== Fubp3 Far upstream element (FUSE) binding protein 3, Mus musculus ==

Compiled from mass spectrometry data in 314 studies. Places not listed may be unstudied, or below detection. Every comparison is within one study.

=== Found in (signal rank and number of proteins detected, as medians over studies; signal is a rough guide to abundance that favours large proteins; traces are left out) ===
pancreatic epithelial cells; #220 of 5400 (1 study)
spinal cord stem cell cultures; #220 of 4900 (1 study)
orthotopic ovarian tumor; #120 of 930 (1 study)
MH22a cells; #460 of 6300 (1 study)
somites; #560 of 7500 (1 study)
posterior presomitic mesoderm; #560 of 7400 (1 study)
anterior presomitic mesoderm; #590 of 7500 (1 study)
Th17 cells; #560 of 6000 (1 study)
kidney medullary cells; #480 of 4200 (1 study)
embryonic stem cells; #550 of 4900 (15 studies, middle half 380 to 720)
fibroblasts; #700 of 6400 (2 studies, 680 to 720)
mIMCD-3 cells; #620 of 4700 (1 study)
head; #700 of 5800 (1 study)
Pfa1 cells; #590 of 4100 (1 study)
spinal cord neural stem cells; #680 of 5400 (1 study)
gastruloids; #660 of 5000 (1 study)
embryo; #720 of 5700 (1 study)
intestinal crypts; #620 of 4100 (1 study)
glomeruli; #970 of 9700 (1 study)
neocortex; #720 of 5100 (1 study)
retinal progenitor cells; #690 of 4700 (1 study)
C2C12 cells; #870 of 7200 (1 study)
microglia; #780 of 5800 (4 studies, 540 to 1700)
cortical astrocytes; #840 of 6500 (1 study)
type II pneumocytes; #440 of 1600 (1 study)
Renca cells; #340 of 920 (1 study)
immortalized bone marrow-derived macrophages; #640 of 3200 (2 studies, 500 to 770)
forebrain; #980 of 7600 (1 study)
MIN6 cells; #850 of 5600 (2 studies, 580 to 1100)
Ba/F3 cells; #800 of 4900 (3 studies, 650 to 1100)
NSC-34 cells; #910 of 6300 (1 study)
primary myoblasts; #820 of 5000 (2 studies, 760 to 880)
ML-1 cells; #960 of 7000 (1 study)
astrocytes; #920 of 6200 (1 study)
pluripotent stem cells; #980 of 7000 (1 study)
embryonic fibroblasts; #950 of 6400 (13 studies, middle half 820 to 1200)
KP-1 cells; #720 of 3600 (1 study)
LM3 cells; #910 of 5800 (1 study)
N9 microglia; #970 of 6300 (1 study)
CGR8 cells; #960 of 6000 (1 study)
iKras PDAC cells; #920 of 5100 (1 study)
B16 cells; #980 of 5600 (1 study)
AML12 cells; #820 of 3900 (2 studies, 780 to 860)
bEnd.3 cells; #980 of 5600 (1 study)
neural stem cells; #650 of 2400 (2 studies, 270 to 1000)
LLC cells; #980 of 5500 (1 study)
neural progenitor cells; #820 of 3700 (2 studies, 380 to 1300)
tail tendon; #660 of 2300 (1 study)
lung fibroblasts; #1200 of 7100 (1 study)
lung tumor-derived cells; #600 of 1800 (1 study)
CT26 cells; #660 of 2100 (1 study)
liver endothelial cells; #950 of 4100 (1 study)
mast cells; #1200 of 6600 (1 study)
femur; #1200 of 6200 (1 study)
alveolar type 2 cells; #940 of 3700 (1 study)
KPK cells; #930 of 3700 (1 study)
thymus; #1400 of 8000 (1 study)
kidney; #1300 of 6600 (9 studies, middle half 1000 to 2100)
pre-B cells; #880 of 3100 (1 study)
skin fibroblasts; #1200 of 5400 (1 study)
hepatoma cells; #1500 of 8600 (1 study)
hematopoietic progenitor cells; #1300 of 6600 (1 study)
embryonic cerebral cortex; #1300 of 6200 (2 studies)
intestine; #1400 of 7600 (3 studies, 740 to 1500)
pelvis; #1300 of 6100 (1 study)
liver sinusoidal endothelial cells; #1300 of 6500 (1 study)
podocytes; #1200 of 5500 (2 studies, 790 to 1700)
kidney glomerulus; #1600 of 8800 (1 study)
IMG microglial cells; #1500 of 7700 (2 studies, 1400 to 1500)
EpH4 cells; #740 of 1800 (1 study)
pancreatic cancer cells; #1500 of 7100 (1 study)
BV-2 cells; #1100 of 4300 (4 studies, 970 to 1600)
CD8+ T cells; #1500 of 6800 (7 studies, 480 to 2900)
skin; #1300 of 5500 (2 studies, 950 to 1700)
cultured microglia; #1500 of 7000 (1 study)
3T3-L1 adipocytes; #970 of 3000 (1 study)
forearm bone; #1400 of 6400 (1 study)
blood progenitor cells; #1600 of 8300 (1 study)
osteoclasts; #1100 of 3400 (1 study)
Hoxb8 progenitor cells; #1300 of 4800 (1 study)
thoracic aorta; #1700 of 7900 (1 study)
T cells; #1400 of 5100 (2 studies, 930 to 1900)
Th2 cells; #1700 of 7200 (2 studies)
lymph node T cells; #1700 of 7000 (1 study)
large intestine; #1700 of 7300 (1 study)
testis; #1700 of 7200 (3 studies, 1200 to 2200)
glomerulus; #1500 of 5300 (2 studies, 800 to 2200)
preCFU-E bone marrow progenitors; #1400 of 4400 (1 study)
hippocampal neurons; #1800 of 7300 (2 studies, 1300 to 2300)
glomerular endothelial cells; #1300 of 4000 (1 study)
stomach; #1800 of 7700 (3 studies, 1100 to 3000)
intestinal epithelial cells; #1800 of 7300 (1 study)
spleen; #1800 of 7000 (6 studies, 1200 to 2600)
pulmonary artery smooth muscle cells; #1000 of 2200 (1 study)
cecal submucosal edema; #970 of 2100 (1 study)
preMegE bone marrow progenitors; #1400 of 4200 (1 study)
NCU10K cells; #1300 of 3600 (1 study)
reprogrammed hepatocytes; #1400 of 3800 (1 study)
cortical cultures; #1200 of 2700 (2 studies, 610 to 1700)
spermatogonia; #1500 of 4600 (1 study)
mesangial cells; #1400 of 3500 (1 study)
aorta; #1600 of 4600 (2 studies, 1100 to 2100)
cancer-associated fibroblasts; #1800 of 5500 (1 study)
cerebellum; #1900 of 6300 (4 studies, 1100 to 3400)
dorsal root ganglion macrophages; #1000 of 1900 (1 study)
RAW264.7 cells (Mus musculus with Streptococcus suis); #1300 of 2800 (1 study)
bone marrow-derived macrophages; #1900 of 6100 (5 studies, 1800 to 2300)
forepaw; #1400 of 3500 (1 study)
pancreatic islets; #1900 of 5900 (3 studies, 1400 to 2800)
cortical neurons; #1900 of 6000 (5 studies, 780 to 2200)
back skin; #1500 of 3600 (1 study)
immortalized macrophages; #1100 of 1900 (1 study)
brain endothelial cells; #1800 of 4900 (4 studies, 1700 to 2200)
distal colon; #1900 of 6000 (1 study)
gonadal adipose tissue; #2000 of 6400 (1 study)
hepatocytes; #2200 of 7100 (2 studies, 2000 to 2300)
proximal colon; #2000 of 5900 (1 study)
ileum; #2000 of 6100 (1 study)
spleen T cells; #1500 of 3300 (1 study)
adipose tissue; #2200 of 6500 (1 study)
subcutaneous white adipose tissue; #2100 of 6100 (1 study)
morula; #1500 of 3300 (1 study)
cytotoxic T cells; #2200 of 6300 (4 studies, 1700 to 3300)
CD4+ T cells; #2300 of 7100 (6 studies, 1800 to 2900)
Hepa 1-6 cells; #1900 of 4500 (1 study)
liver; #2100 of 5600 (34 studies, middle half 1600 to 2500)
colon; #2000 of 4800 (3 studies, 1300 to 2400)
lung; #2300 of 6300 (10 studies, middle half 1600 to 2500)
Hoxb8-derived macrophages; #2100 of 5100 (2 studies, 1900 to 2300)
B cells; #2400 of 6800 (2 studies, 920 to 3900)
pancreas; #2600 of 7900 (1 study)
calvaria; #2000 of 4600 (1 study)
TtT/GF cells; #1300 of 2000 (1 study)
cerebral cortex; #2400 of 6700 (4 studies, 2000 to 3200)
AML cells; #2300 of 5600 (1 study)
bone marrow; #2700 of 7600 (2 studies, 2100 to 3200)
lineage-negative bone marrow cells; #1900 of 4000 (1 study)
activated B cells; #2700 of 7800 (2 studies, 2300 to 3200)
kidney tubules; #2400 of 6100 (2 studies, 2200 to 2600)
abscess interface (Mus musculus with Staphylococcus aureus); #1500 of 2200 (1 study)
mixed forebrain culture; #1900 of 3300 (1 study)
peritoneal macrophages; #2700 of 6800 (1 study)
spleen B cells; #2500 of 5900 (2 studies, 2500 to 2600)
soleus muscle; #2400 of 5100 (2 studies, 1600 to 3200)
cortico-hippocampal neurons; #2100 of 4000 (1 study)
induced regulatory T cells; #2100 of 3800 (1 study)
gastrocnemius muscle; #2400 of 4700 (2 studies, 2300 to 2400)
retina; #2300 of 4500 (3 studies, 2200 to 3000)
thalamus; #3300 of 8800 (1 study)
dentate gyrus; #2400 of 4700 (1 study)
mini-oocytes; #2900 of 6000 (1 study)
heart; #2600 of 5100 (8 studies, middle half 2200 to 2800)
striatum; #2800 of 5800 (4 studies, 2700 to 3800)
gonadal white adipocytes; #3300 of 7600 (1 study)
hypothalamus; #2900 of 6200 (4 studies, 2700 to 3500)
brain; #3000 of 6400 (14 studies, middle half 2200 to 3300)
midbrain; #2700 of 5100 (1 study)
marginal zone B cells; #2700 of 4900 (1 study)
splenic marginal zone B cells; #2700 of 4900 (1 study)
small intestine epithelium; #2700 of 4900 (1 study)
olfactory bulb; #2900 of 5200 (2 studies, 2400 to 3300)
peritoneal exudate cells; #2800 of 4700 (1 study)
peritoneal mast cells; #2800 of 4700 (1 study)
cortical cultures (Mus musculus with Human alphaherpesvirus 1); #2700 of 4100 (1 study)
left atrium; #3100 of 5500 (1 study)
nucleus accumbens; #3100 of 5400 (1 study)
prefrontal cortex; #3400 of 6300 (2 studies, 3100 to 3600)
hippocampus; #3400 of 6700 (10 studies, middle half 2300 to 3800)
right atrium; #3100 of 5500 (1 study)
left ventricle; #3100 of 4900 (2 studies, 2900 to 3300)
right ventricle; #3200 of 5000 (2 studies, 3200 to 3300)
primary neurons; #4400 of 9200 (1 study)
bone marrow inflammatory monocytes; #3900 of 6700 (1 study)
small intestine; #3500 of 5200 (1 study)
splenic red pulp macrophages; #3900 of 6400 (1 study)

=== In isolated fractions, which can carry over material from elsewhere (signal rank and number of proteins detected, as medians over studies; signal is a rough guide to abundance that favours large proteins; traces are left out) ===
iKras PDAC cells, RNA-bound proteins (OOPS interface); #15 of 2200 (1 study)
embryonic stem cells, nuclear extract; #120 of 3800 (1 study)
brain, RNA-bound proteins (XRNAX); #57 of 670 (1 study)
early differentiated embryonic stem cells, chromatin; #200 of 4200 (1 study)
C2C12 cells, nucleus; #280 of 5800 (1 study)
pluripotent stem cells, chromatin; #320 of 5600 (1 study)
liver, nucleus; #230 of 2800 (1 study)
embryonic stem cells, chromatin; #270 of 3500 (5 studies, 220 to 330)
embryonic stem cells, acid-extracted histones; #150 of 720 (2 studies, 78 to 220)
embryonic stem cells, nucleus; #360 of 4200 (3 studies, 210 to 420)
epiblast stem cells, chromatin; #420 of 4000 (1 study)
J774 macrophages, light membranes; #440 of 3100 (1 study)
Engelbreth-Holm-Swarm sarcoma, extracellular matrix; #340 of 1600 (1 study)
brain, nucleus; #500 of 3100 (1 study)
pancreas, soluble fraction; #610 of 4000 (1 study)
liver, extracellular matrix; #580 of 2800 (1 study)
mesothelial cells, membranes; #900 of 6000 (1 study)
liver, pericentric heterochromatin; #560 of 2100 (1 study)
stem cells, chromatin; #920 of 4300 (1 study)
liver, nuclear extract; #1200 of 6500 (1 study)
C2C12 cells, cytoplasm; #1200 of 6900 (1 study)
small intestinal epithelial cells, cytosol; #1000 of 4900 (1 study)
small intestinal epithelial cells, membranes; #1200 of 6400 (1 study)
iKras PDAC cells, OOPS organic phase; #760 of 2600 (1 study)
kidney, nuclear extract; #1300 of 7200 (1 study)
mesothelial cells, cytosol; #1000 of 4200 (1 study)
lung, nuclear extract; #1600 of 7400 (1 study)
brain microvessels, microvascular fragments; #2400 of 9100 (1 study)

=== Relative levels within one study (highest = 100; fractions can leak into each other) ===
liver nucleus 100, brain nucleus 45, liver pericentric heterochromatin 21, brain pericentric heterochromatin 7
microglia 100, cultured microglia 44, BV-2 cells 38
liver 100, spleen 98, large intestine 95, lung 93, down to skeletal muscle 32

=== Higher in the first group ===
high-fat diet vs normal chow diet — aorta arch of adult male Ldlr-/- mice — 1.8x (n=5)
LPS + IL-4 stimulation vs naive — primary B cells from mouse lymph nodes, activated in culture — 2.5x (n=3)
anti-CD40 (40 h) vs naive — B cells purified from lymph nodes of adult C57BL/6 mice — 2x (n=3)
anti-CD40 + IL-4 (40 h) vs naive — B cells purified from lymph nodes of adult C57BL/6 mice — 2.2x (n=3)
anti-IgM (40 h) vs naive — B cells purified from lymph nodes of adult C57BL/6 mice — 3.4x (n=3)
anti-IgM + anti-CD40 (40 h) vs naive — B cells purified from lymph nodes of adult C57BL/6 mice — 3.9x (n=3); this study has 2 more such comparisons
CD3/CD28 stimulation for 48 h vs not stimulated, Foxk1 knockout — CD8+ T cells from wild-type mice — 1.7x (n=4)
24 h activation with anti-CD3/CD28 vs resting, young mice — naive CD4+ T cells purified from spleens of mice — 1.9x (n=3)

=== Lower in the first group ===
rapamycin vs no rapamycin, both with anti-IgM + anti-CD40 + IL-4 — primary B cells from mouse lymph nodes, activated in culture — 1.7x (n=3)
4 weeks vs 1 week of age — brain of C57BL/6J mice — 1.7x (n=9)
Ant2 knockout vs wild type — CD8 T cells from spleen of mice — quantified only in Wild type (n=5)
72 h of epiblast-like cell induction vs untreated — mouse embryonic stem cells (E14TG2a) differentiated towards epiblast-like cells — 2x (n=4)
day 4 neutrophils vs day 0 progenitors, control cells — neutrophils differentiated from mouse Hoxb8 cells for 4 days vs mouse Hoxb8 cell-derived progenitors, before differentiation — 12x (n=3)
4 weeks vs 1 week of age — kidney of C57BL/6J mice — 2.1x (n=10)
4 weeks vs 1 week of age — liver of C57BL/6J mice — 1.6x (n=10)
450 mOsm/l medium vs 350 mOsm/l control, both at 37 °C — quiescent primary lung fibroblasts from mice, grown to confluence in culture — 1.4x (n=2)
beta-cell Vps41 knockout vs floxed control — pancreatic islets of female mice — 1.5x (n=3)
4 weeks vs 1 week of age — spleen of C57BL/6J mice — 1.6x (n=10)

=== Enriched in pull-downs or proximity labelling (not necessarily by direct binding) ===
UV cross-linked vs non-cross-linked, wild type — RNA-bound peptides from brain cells of 12-week-old wild-type and R6/2 Huntington's disease model mice — 1300x (n=5)
UV cross-linked vs non-cross-linked, R6/2 model — RNA-bound peptides from brain cells of 12-week-old wild-type and R6/2 Huntington's disease model mice — 750x (n=5)
anti-GR pull-down vs IgG pull-down, in wild-type cells — anti-GR ChIP pull-downs from mouse embryonic fibroblasts — 3.7x (n=3)
FLAG-Eif4a2 isoform 1 pull-down vs empty FLAG vector — anti-FLAG pull-downs from Eif4a2-knockout mouse embryonic stem cells — 36x (n=3)
tagged Ago2 pull-down vs untagged control — anti-FLAG immunoprecipitates from mouse embryonic stem cells — 2.8x (n=3)
BirA*-TRIP6 proximity labelling vs BirA* alone — streptavidin pull-downs of biotinylated proteins from mouse im-PSC-C2 pancreatic fibroblasts — quantified only in TRIP6 bait (n=3)
CLOCK pull-down vs IgG control, ZT7 — chromatin immunoprecipitates from formaldehyde-crosslinked liver of C57BL/6N mice — 5.2x (n=4)
BMAL1 pull-down vs IgG control, ZT4 — chromatin immunoprecipitates from formaldehyde-crosslinked lung of C57BL/6N mice — 2.6x (n=3)
CLOCK pull-down vs IgG control, ZT4 — chromatin immunoprecipitates from formaldehyde-crosslinked lung of C57BL/6N mice — 3.2x (n=3)
BMAL1 pull-down vs IgG control, ZT7 — chromatin immunoprecipitates from formaldehyde-crosslinked lung of C57BL/6N mice — 2.6x (n=3)
CLOCK pull-down vs IgG control, ZT7 — chromatin immunoprecipitates from formaldehyde-crosslinked lung of C57BL/6N mice — 2.9x (n=3)
UV-crosslinked vs non-crosslinked oligo-dT pull-down, normoxia — oligo-dT pull-downs of mRNA-bound proteins from mouse mIMCD-3 cells — 2.7x (n=4)
UV-crosslinked vs non-crosslinked oligo-dT pull-down, hypoxia — oligo-dT pull-downs of mRNA-bound proteins from mouse mIMCD-3 cells — 3.3x (n=3)
Biotin-pd7SK pull-down vs scrambled Biotin-scr control — streptavidin pull-downs with biotinylated RNA oligonucleotides from lysate of mouse NSC-34 cells — 2.7x (n=3)
RNA:ISD hybrid vs single-stranded ISD DNA — nucleic acid affinity pull-downs from lysates of mouse RAW 264.7 macrophages — quantified only in RNA:DNA hybrid (n=4)
TurboID-TTP pull-down vs TurboID alone, both after LPS for 4 h — streptavidin pull-downs of biotinylated proteins from mouse RAW264.7 macrophage cells expressing TurboID — 6x (n=3)
TurboID-TTP pull-down vs TurboID alone, both after epoxomicin for 4 h — streptavidin pull-downs of biotinylated proteins from mouse RAW264.7 macrophage cells expressing TurboID — 2.3x (n=3)

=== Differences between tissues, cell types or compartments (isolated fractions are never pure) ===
brain capillary fraction vs whole brain lysate — Mus musculus — 2x higher (n=4)
isolated brain endothelial cells vs full brain tissue — Mus musculus — 4.7x higher (n=4)
BFP-positive vs reporter-negative cells — FACS-sorted cells from mouse embryonic stem cell-derived gastruloids — 1.7x higher (n=3)
kidney vs brain — Mus musculus — 1.6x higher (n=2)
kidney vs brain — Mus musculus — 1.4x higher (n=2)
liver vs brain — Mus musculus — 1.7x higher (n=2)
liver vs brain — Mus musculus — 1.5x higher (n=2)
podocytes vs endothelial cells — Mus musculus — 1.7x lower (n=5)

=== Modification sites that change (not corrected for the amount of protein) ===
S296 phosphorylation (A2AJ72): 450 mOsm/l medium vs 350 mOsm/l control, both at 37 °C — quiescent primary lung fibroblasts from mice, grown to confluence in culture — 1.7x lower (n=2)
S566 phosphorylation (A2AJ72): BCNU and auranofin (2 h) vs untreated, both stimulated with insulin — 3T3-L1 adipocytes differentiated in culture from fibroblasts — 1.7x lower (n=4)
T350 phosphorylation (Q3TIX6): 4OHT induction of cRAF-ErT2 (2 h) vs non-induced, both with DMSO — Erk1-knockout, Erk2-null mouse embryonic stem cells expressing analogue-sensitive Erk2 Q103A and inducible cRAF-ErT2 — 2.8x higher (n=3)
T350 phosphorylation (Q3TIX6): 1-NM-PP1 vs DMSO pretreatment, both with 4OHT induction — Erk1-knockout, Erk2-null mouse embryonic stem cells expressing analogue-sensitive Erk2 Q103A and inducible cRAF-ErT2 — 2.2x lower (n=3)